**Protein changes in domestic pig lung after saline lavage and injurious ventilation**

Anaesthetised Yorkshire pigs underwent lung lavage followed by harmful mechanical ventilation, a model of ventilator-induced lung injury in potential donor lungs. Lung biopsies were taken from the same animals before injury and at the endpoint. Lavage washes out surfactant and cells from the airspaces, and the ventilation strategy then damages the alveolar barrier through overdistension and cyclic collapse.

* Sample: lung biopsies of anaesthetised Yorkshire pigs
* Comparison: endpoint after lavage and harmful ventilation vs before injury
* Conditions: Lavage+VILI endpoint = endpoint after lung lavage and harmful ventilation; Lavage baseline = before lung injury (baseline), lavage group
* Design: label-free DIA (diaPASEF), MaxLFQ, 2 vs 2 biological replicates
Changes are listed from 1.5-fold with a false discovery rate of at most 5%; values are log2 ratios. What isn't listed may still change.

Of 5352 proteins tested, 45 were higher and 48 lower in “Lavage+VILI endpoint” than in “Lavage baseline”.

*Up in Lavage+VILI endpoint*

| Gene name | Accession | Protein name | Log2 ratio | Same direction in |
| --- | --- | --- | --- | --- |
| S100A8 | C3S7K5 | Protein S100 | +3.9 | 2/2 |
| RETN | Q6QR67 | Resistin | +3.3 | 2/2 |
| A0A287AIC7 | A0A287AIC7 | UPAR/Ly6 domain-containing protein | +3.1 | 2/2 |
| S100A9 | K7GME6 | S100 calcium binding protein A9 | +3.0 | 2/2 |
| AZU1 | P80015 | Azurocidin | +3.0 | 2/2 |
| LCN2 | A0A287BJ65 | Lipocalin 2 | +3.0 | 2/2 |
| PRTN3 | F1S6S9 | Proteinase 3 | +2.9 | 2/2 |
| PTI | F1SD24 | BPTI/Kunitz inhibitor domain-containing protein | +2.9 | 2/2 |
| TCN1 | A0A287A0W9 | Transcobalamin-1 | +2.9 | 2/2 |
| PMAP-23 | A0A5G2QDH1 | Cathelicidin antimicrobial peptide preproprotein | +2.8 | 2/2 |
| NPG1 | A0A5G2QNY2 | Protegrin-1 | +2.7 | 2/2 |
| OLR1 | Q9TTK7 | Oxidized low-density lipoprotein receptor 1 | +2.7 | 2/2 |
| S100A12 | P80310 | Protein S100-A12 | +2.7 | 2/2 |
| SERPINB1 | F2Z5B1 | Serpin family B member 1 | +2.5 | 2/2 |
| CXCR2 | F1SS04 | C-X-C chemokine receptor type 2 | +2.5 | 2/2 |
| LOC110260994 | A0A5G2QTP8 | Ig-like domain-containing protein | +2.5 | 2/2 |
| LTF | Q6YT39 | Lactotransferrin | +2.5 | 2/2 |
| Q28987 | Q28987 | Cystatin-A8 | +2.4 | 2/2 |
| LOC100524873 | F1S3W0 | Cytochrome b-c1 complex subunit 6 | +2.4 | 2/2 |
| LOC100736951 | F1SNU4 | 15 kDa protein B-like | +2.4 | 2/2 |
| PMAP37 | P49932 | Antibacterial peptide PMAP-37 | +2.4 | 2/2 |
| ACP3 | F1SPF0 | Acid phosphatase 3 | +2.3 | 2/2 |
| CRISP3 | I3LVL5 | Cysteine rich secretory protein 3 | +2.3 | 2/2 |
| PR39 | P80054 | Antibacterial protein PR-39 | +2.3 | 2/2 |
| I3LK80 | I3LK80 |  | +2.2 | 2/2 |
| CCL14 | A0A287BE47 | C-C motif chemokine | +2.2 | 2/2 |
| CCR1 | Q6YST0 | C-C motif chemokine receptor 1 | +2.2 | 2/2 |
| FCN1 | Q29042 | Ficolin-1 | +2.2 | 2/2 |
| MMP8 | F1SV69 | Matrix metallopeptidase 8 | +2.2 | 2/2 |
| MMP9 | A0A287AZD5 | Matrix metallopeptidase 9 | +2.1 | 2/2 |
| PGLYRP1 | A0A286ZI97 | Peptidoglycan-recognition protein | +2.0 | 2/2 |
| SERPINB10 | F1SMW8 | Serpin family B member 10 | +1.9 | 2/2 |
| CD177 | F1RMW7 | CD177 molecule | +1.9 | 2/2 |
| LIPG | I3LUA0 | Lipoprotein lipase | +1.9 | 2/2 |
| HMGB2 | P17741 | High mobility group protein B2 | +1.9 | 2/2 |
| SLC2A3 | O62787 | Solute carrier family 2, facilitated glucose transporter member 3 | +1.8 | 2/2 |
| SDS | K9IVJ5 | L-serine ammonia-lyase | +1.8 | 2/2 |
| ALPL | A0A287BSC3 | Alkaline phosphatase | +1.8 | 2/2 |
| LOC100512873 | I3LS74 | Antileukoproteinase | +1.8 | 2/2 |
| A0A287AAG8 | A0A287AAG8 | VWFA domain-containing protein | +1.7 | 2/2 |
| PLAUR | A0A287B9N1 | Plasminogen activator, urokinase receptor | +1.7 | 2/2 |
| FOLR1 | A0A287BLX2 | Folate receptor alpha | +1.6 | 2/2 |
| STOM | A0A287B310 | Stomatin | +1.6 | 2/2 |
| MPO | K7GRV6 | Myeloperoxidase | +1.5 | 2/2 |
| GCA | A0A8W4FM64 | Grancalcin | +1.5 | 2/2 |

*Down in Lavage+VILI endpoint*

| Gene | Accession | Protein name | Log2 ratio | Same direction in |
| --- | --- | --- | --- | --- |
| C4BPA | F1S0J2 | Sushi domain-containing protein | -3.5 | 2/2 |
| APOR | Q03472 | Apolipoprotein R | -3.3 | 2/2 |
| COL6A2 | I3LQ84 | Collagen type VI alpha 2 chain | -2.9 | 2/2 |
| RPL15 | A0A286ZL65 | Ribosomal protein L15 | -2.6 | 2/2 |
| PRDX4 | F1SQ01 | Peroxiredoxin 4 | -2.6 | 2/2 |
| COL6A1 | I3LS72 | Collagen type VI alpha 1 chain | -2.5 | 2/2 |
| MYADM | A0A5G2QYN7 | Myeloid associated differentiation marker | -2.4 | 2/2 |
| C1QB | A0A5G2QNN2 | Complement C1q B chain | -2.3 | 2/2 |
| C1QA | Q69DL0 | Complement C1q subcomponent subunit A | -2.3 | 2/2 |
| FCER1G | Q9XSZ6 | High affinity immunoglobulin epsilon receptor subunit gamma | -2.2 | 2/2 |
| CTSW | F1RU23 | Cathepsin W | -2.2 | 2/2 |
| C1QC | A0A286ZSJ7 | Complement C1q C chain | -2.2 | 2/2 |
| FGB | F1RX37 | Fibrinogen beta chain | -2.1 | 2/2 |
| FHL1 | K7GS06 | Four and a half LIM domains protein 1 | -2.1 | 2/2 |
| ELOVL1 | A0A287B122 | Elongation of very long chain fatty acids protein 1 | -2.0 | 2/2 |
| CFH | A0A287BD18 | Sushi domain-containing protein | -2.0 | 2/2 |
| A0A8W4FLE1 | A0A8W4FLE1 | 60S ribosomal protein L13a | -2.0 | 2/2 |
| LAMB2 | A0A287AWV5 | Laminin subunit beta-2 | -2.0 | 2/2 |
| RHAG | F1RPZ7 | Rh associated glycoprotein | -2.0 | 2/2 |
| TRAM1 | A0A287AY88 | Translocation associated membrane protein 1 | -1.9 | 2/2 |
| EPB42 | F1SI48 | Erythrocyte membrane protein band 4.2 | -1.9 | 2/2 |
| C5 | A0A287AIM8 | Complement C5 | -1.9 | 2/2 |
| LPP | I3LUY1 | LIM domain containing preferred translocation partner in lipoma | -1.9 | 2/2 |
| PLG | P06867 | Plasminogen | -1.9 | 2/2 |
| RPL6 | Q2YGT9 | Large ribosomal subunit protein eL6 | -1.9 | 2/2 |
| HSPG2 | A0A286ZHV7 | Heparan sulfate proteoglycan 2 | -1.9 | 2/2 |
| ZYX | F1SRU2 | Zyxin | -1.8 | 2/2 |
| SLC4A1 | K7GR72 | Anion exchange protein | -1.8 | 2/2 |
| DERL1 | A0A286ZNK2 | Derlin | -1.8 | 2/2 |
| MISP3 | F1SD56 | A-kinase anchor protein 2 C-terminal domain-containing protein | -1.8 | 2/2 |
| AGO2 | A0A5G2QC41 | Protein argonaute-2 | -1.8 | 2/2 |
| LOC100621260 | I3LMQ4 | START domain-containing protein | -1.7 | 2/2 |
| C4BPB | A0A287AL92 | Complement component 4 binding protein beta | -1.7 | 2/2 |
| SSR3 | I3LGD6 | Translocon-associated protein subunit gamma | -1.7 | 2/2 |
| ANK1 | F1SE30 | Ankyrin 1 | -1.7 | 2/2 |
| HACD3 | F1SJK6 | Very-long-chain (3R)-3-hydroxyacyl-CoA dehydratase | -1.7 | 2/2 |
| SNCG | A7YX24 | Gamma-synuclein | -1.7 | 2/2 |
| TRA2A | A0A5G2R140 | Transformer 2 alpha homolog | -1.6 | 2/2 |
| COL6A5 | A0A287BK35 | Collagen type VI alpha 5 chain | -1.6 | 2/2 |
| PEX11B | A0A5G2RDS9 | Peroxisomal biogenesis factor 11 beta | -1.6 | 2/2 |
| LAMA5 | A0A8W4FFH5 | Laminin subunit alpha 5 | -1.6 | 2/2 |
| MRC1 | A0A5G2R0H2 | Mannose receptor C-type 1 | -1.6 | 2/2 |
| SFTPD | Q9N1X4 | Pulmonary surfactant-associated protein D | -1.6 | 2/2 |
| SLC35B2 | F1RQU1 | Solute carrier family 35 member B2 | -1.5 | 2/2 |
| VWF | F1SL22 | von Willebrand factor | -1.5 | 2/2 |
| F1SVA2 | F1SVA2 |  | -1.5 | 2/2 |
| MGST3 | Q2EN77 | Microsomal glutathione S-transferase 3 | -1.4 | 2/2 |
| CERS2 | A0A286ZR11 | sphingosine N-acyltransferase | -1.4 | 2/2 |

Most of the increases are neutrophil granule and antimicrobial proteins, including S100A8, S100A9, S100A12, azurocidin, proteinase 3, lactotransferrin, myeloperoxidase and porcine cathelicidins such as protegrin-1 and PR-39, consistent with neutrophil recruitment into the injured lung. Among the decreases are the C1q chains, collagen VI, and basement-membrane components such as laminins and perlecan (HSPG2). Lower red-cell membrane proteins (SLC4A1, RHAG, EPB42, ANK1) and plasma proteins such as fibrinogen and plasminogen may partly reflect differing blood content between biopsies.